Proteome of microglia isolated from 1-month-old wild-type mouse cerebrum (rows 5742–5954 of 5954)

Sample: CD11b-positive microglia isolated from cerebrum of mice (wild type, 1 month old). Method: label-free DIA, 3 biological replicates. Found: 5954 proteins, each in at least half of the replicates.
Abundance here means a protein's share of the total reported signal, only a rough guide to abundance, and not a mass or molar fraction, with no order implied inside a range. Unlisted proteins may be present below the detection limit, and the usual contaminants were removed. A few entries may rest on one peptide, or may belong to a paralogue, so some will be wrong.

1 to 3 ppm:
  Akap12 – A-kinase anchor protein 12
  Amz2 – Archaemetzincin-2
  Apoh – Beta-2-glycoprotein 1
  Arhgap35 – Rho GTPase-activating protein 35
  Asb6 – Ankyrin repeat and SOCS box protein 6
  Atat1 – Alpha-tubulin N-acetyltransferase 1
  Atm – Serine-protein kinase ATM
  Atp11a – Phospholipid-transporting ATPase IH
  Atrn – Attractin
  Bltp2 – Bridge-like lipid transfer protein family member 2
  C5ar2 – C5a anaphylatoxin chemotactic receptor 2
  Camkk1 – Calcium/calmodulin-dependent protein kinase kinase 1
  Castor1 – Cytosolic arginine sensor for mTORC1 subunit 1
  Ccdc57 – Coiled-coil domain-containing protein 57
  Cd1d1 – Antigen-presenting glycoprotein CD1d1
  Cdh2 – Cadherin-2
  Cdk7 – Cyclin-dependent kinase 7
  Chst12 – Carbohydrate sulfotransferase 12
  Cpt1c – Palmitoyl thioesterase CPT1C
  Cwc22 – Pre-mRNA-splicing factor CWC22 homolog
  Dbn1 – Drebrin
  Dclk2 – Serine/threonine-protein kinase DCLK2
  Deptor – DEP domain-containing mTOR-interacting protein
  Dlg2 – Disks large homolog 2
  Dnajb2 – DnaJ homolog subfamily B member 2
  Dnttip1 – Deoxynucleotidyltransferase terminal-interacting protein 1
  Ebpl – Emopamil-binding protein-like
  Eepd1 – Endonuclease/exonuclease/phosphatase family domain-containing protein 1
  Enpep – Glutamyl aminopeptidase
  Ephx2 – Bifunctional epoxide hydrolase 2
  Epm2aip1 – EPM2A-interacting protein 1
  Faim2 – Protein lifeguard 2
  Fam120b – Constitutive coactivator of peroxisome proliferator-activated receptor gamma
  Fbxl16 – F-box/LRR-repeat protein 16
  Fgf1 – Fibroblast growth factor 1
  Fnip1/Fnip2 – Folliculin-interacting protein 1
  Ftl1 – Ferritin light chain 1
  Gcnt1 – Beta-1,3-galactosyl-O-glycosyl-glycoprotein beta-1,6-N-acetylglucosaminyltransferase
  Gjc3 – Gap junction gamma-3 protein
  Glrx2 – Glutaredoxin-2, mitochondrial
  Golim4 – Golgi integral membrane protein 4
  Gpam – Glycerol-3-phosphate acyltransferase 1, mitochondrial
  Gpr158 – Metabotropic glycine receptor
  Hax1 – HCLS1-associated protein X-1
  Herpud1 – Homocysteine-responsive endoplasmic reticulum-resident ubiquitin-like domain member 1 protein
  Hhex – Hematopoietically-expressed homeobox protein Hhex
  Hmbox1 – Homeobox-containing protein 1
  Htra1 – Serine protease HTRA1
  Iigp1 – Interferon-inducible GTPase 1
  Inf2 – Inverted formin-2
  Kank2 – KN motif and ankyrin repeat domain-containing protein 2
  Kics2 – KICSTOR subunit 2
  Kif5a – Kinesin heavy chain isoform 5A
  Lama5 – Laminin subunit alpha-5
  Las1l – Ribosomal biogenesis protein LAS1L
  Lratd1 – Protein LRATD1
  Lsamp – Limbic system-associated membrane protein
  Malt1 – Mucosa-associated lymphoid tissue lymphoma translocation protein 1 homolog
  Map4k3 – Mitogen-activated protein kinase kinase kinase kinase 3
  Mcm2 – DNA replication licensing factor MCM2
  Mcm7 – DNA replication licensing factor MCM7
  Med23 – Mediator of RNA polymerase II transcription subunit 23
  Mettl1 – tRNA (guanine-N(7)-)-methyltransferase
  Mfsd8 – Major facilitator superfamily domain-containing protein 8
  Miga1 – Mitoguardin 1
  Miga2 – Mitoguardin 2
  Mnt – Max-binding protein MNT
  Mrpl33 – Large ribosomal subunit protein bL33m
  Mrps24 – Small ribosomal subunit protein uS3m
  Mt1 – Metallothionein-1
  Mustn1 – Musculoskeletal embryonic nuclear protein 1
  Nacc1 – Nucleus accumbens-associated protein 1
  Nars2 – Asparaginyl-tRNA synthetase
  Nbn – Nibrin
  Nprl2 – GATOR1 complex protein NPRL2
  Nrxn1 – Neurexin-1
  Ntm – Neurotrimin
  Ntrk2 – BDNF/NT-3 growth factors receptor
  Pex5l – PEX5-related protein
  Plpp1 – Phospholipid phosphatase 1
  Poll – DNA polymerase lambda
  Pomgnt2 – Protein O-linked-mannose beta-1,4-N-acetylglucosaminyltransferase 2
  Prkci – Protein kinase C iota type
  Psd4 – PH and SEC7 domain-containing protein 4
  Q9D9H8 – Mitochondrial protein C2orf69 homolog
  R3hdm2/Arpp21 – R3H domain-containing protein 2
  Rab27b – Ras-related protein Rab-27B
  Rbp1 – Retinol-binding protein 1
  Rfxap – Regulatory factor X-associated protein
  Rybp – RING1 and YY1-binding protein
  Sac3d1 – SAC3 domain-containing protein 1
  Scn9a – Sodium channel protein type 9 subunit alpha
  Sdf2 – Stromal cell-derived factor 2
  Sec61a2 – Protein transport protein Sec61 subunit alpha isoform 2
  Secisbp2l – Selenocysteine insertion sequence-binding protein 2-like
  Sgip1 – SH3-containing GRB2-like protein 3-interacting protein 1
  Sgtb – Small glutamine-rich tetratricopeptide repeat-containing protein beta
  Slc1a4 – Neutral amino acid transporter A
  Slc25a42 – Mitochondrial coenzyme A transporter SLC25A42
  Slc25a44 – Solute carrier family 25 member 44
  Slc46a3 – Lysosomal proton-coupled steroid conjugate and bile acid symporter SLC46A3
  Slc8b1 – Mitochondrial sodium/calcium exchanger protein
  Smg7 – Nonsense-mediated mRNA decay factor SMG7
  Sult4a1 – Sulfotransferase 4A1
  Syn3 – Synapsin-3
  Taf2 – Transcription initiation factor TFIID subunit 2
  Tal1 – T-cell acute lymphocytic leukemia protein 1 homolog
  Tbc1d2b – TBC1 domain family member 2B
  Tceal5 – Transcription elongation factor A protein-like 5
  Tex2 – Testis-expressed protein 2
  Tfb1m – Dimethyladenosine transferase 1, mitochondrial
  Timm21 – Mitochondrial import inner membrane translocase subunit Tim21
  Tjap1 – Tight junction-associated protein 1
  Tmem38a – Trimeric intracellular cation channel type A
  Trim24 – Transcription intermediary factor 1-alpha
  Tsen54 – tRNA-splicing endonuclease subunit Sen54
  Tyw1 – S-adenosyl-L-methionine-dependent tRNA 4-demethylwyosine synthase TYW1
  Usp11 – Ubiquitin carboxyl-terminal hydrolase 11
  Wdr73 – Integrator complex assembly factor WDR73
  Xiap – E3 ubiquitin-protein ligase XIAP
  Yaf2 – YY1-associated factor 2
  Zc3h13 – Zinc finger CCCH domain-containing protein 13
  Zdhhc6 – Palmitoyltransferase ZDHHC6
  Znf740 – Zinc finger protein 740
  Zswim8 – Zinc finger SWIM domain-containing protein 8

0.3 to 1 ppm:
  Actr5 – Actin-related protein 5
  Akt3 – RAC-gamma serine/threonine-protein kinase
  Alg3 – Dol-P-Man:Man(5)GlcNAc(2)-PP-Dol alpha-1,3-mannosyltransferase
  Alpl – Alkaline phosphatase, tissue-nonspecific isozyme
  Amer2 – APC membrane recruitment protein 2
  Ank1 – Ankyrin-1
  Arfgef3 – Brefeldin A-inhibited guanine nucleotide-exchange protein 3
  Caskin1 – Caskin-1
  Cd177 – CD177 antigen
  Cd22 – B-cell receptor CD22
  Chst2 – Carbohydrate sulfotransferase 2
  Cox7b – Cytochrome c oxidase subunit 7B, mitochondrial
  Cript – Cysteine-rich PDZ-binding protein
  Dck – Deoxycytidine kinase
  Fam219b – Protein FAM219B
  Fbxo21 – F-box only protein 21
  Fgf2 – Fibroblast growth factor 2
  Ftsj3 – pre-rRNA 2'-O-ribose RNA methyltransferase FTSJ3
  Gkap1 – G kinase-anchoring protein 1
  Gprin1 – G protein-regulated inducer of neurite outgrowth 1
  Gramd4 – GRAM domain-containing protein 4
  Ifit1 – Antiviral innate immune response effector IFIT1
  Inip – SOSS complex subunit C
  Kat5 – Histone acetyltransferase KAT5
  Ksr1 – Kinase suppressor of Ras 1
  Lama2 – Laminin subunit alpha-2
  Leng8 – Leukocyte receptor cluster member 8 homolog
  Llph – Protein LLP homolog
  Manbal – Protein MANBAL
  Med11 – Mediator of RNA polymerase II transcription subunit 11
  Mrpl22 – Large ribosomal subunit protein uL22m
  Mrps6 – Small ribosomal subunit protein bS6m
  Nle1 – Notchless protein homolog 1
  Nradd – Death domain-containing membrane protein NRADD
  Nsd3 – Histone-lysine N-methyltransferase NSD3
  Nsrp1 – Nuclear speckle splicing regulatory protein 1
  Pcmtd2 – Protein-L-isoaspartate O-methyltransferase domain-containing protein 2
  Pde10a – cAMP and cAMP-inhibited cGMP 3',5'-cyclic phosphodiesterase 10A
  Phf6 – PHD finger protein 6
  Plppr4 – Phospholipid phosphatase-related protein type 4
  Plxnb1 – Plexin-B1
  Polr1g – DNA-directed RNA polymerase I subunit RPA34
  Q8BGC1 – UPF0489 protein C5orf22 homolog
  Rab40b – Ras-related protein Rab-40B
  Rell1 – RELT-like protein 1
  Rgs6 – Regulator of G-protein signaling 6
  Rhbdf1 – Inactive rhomboid protein 1
  Rnf13 – E3 ubiquitin-protein ligase RNF13
  Rpl37 – Large ribosomal subunit protein eL37
  Ryr2 – Ryanodine receptor 2
  Samd9l – Sterile alpha motif domain-containing protein 9-like
  Sdr39u1 – Epimerase family protein SDR39U1
  Slc17a8 – Vesicular glutamate transporter 3
  Snph – Syntaphilin
  Stim2 – Stromal interaction molecule 2
  Stk16 – Serine/threonine-protein kinase 16
  Stxbp5l – Syntaxin-binding protein 5-like
  Tango6 – Transport and Golgi organization protein 6 homolog
  Taok2 – Serine/threonine-protein kinase TAO2
  Tbc1d1 – TBC1 domain family member 1
  Tlr12 – Toll-like receptor 12
  Tmco3 – Transmembrane and coiled-coil domain-containing protein 3
  Uqcc5 – Ubiquinol-cytochrome c reductase complex assembly factor 5
  Wasf1 – Actin-binding protein WASF1
  Wasf3 – Actin-binding protein WASF3
  Zfp36l2 – mRNA decay activator protein ZFP36L2
  Zmym4 – Zinc finger MYM-type protein 4
  Znf148 – Zinc finger protein 148
  Znf335 – Zinc finger protein 335

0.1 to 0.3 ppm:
  Adcy2 – Adenylate cyclase type 2
  Ahsg – Alpha-2-HS-glycoprotein
  Apba3 – Amyloid-beta A4 precursor protein-binding family A member 3
  Fbxo28 – F-box only protein 28
  Gpr35 – G-protein coupled receptor 35
  Insrr – Insulin receptor-related protein
  Lama1 – Laminin subunit alpha-1
  Lig1 – DNA ligase 1
  Ppp1r1b – Protein phosphatase 1 regulatory subunit 1B
  Ptprn2 – Receptor-type tyrosine-protein phosphatase N2
  Sash1 – SAM and SH3 domain-containing protein 1
  Serpinb2 – Plasminogen activator inhibitor 2, macrophage
  Slc7a10 – Asc-type amino acid transporter 1
  Srfbp1 – Serum response factor-binding protein 1
  Zfand5 – AN1-type zinc finger protein 5
  Znf703 – Zinc finger protein 703

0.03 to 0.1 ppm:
  Cd300c2 – CMRF-35-like molecule 4
  Nccrp1 – F-box only protein 50
  Uba52 – Ubiquitin-ribosomal protein eL40 fusion protein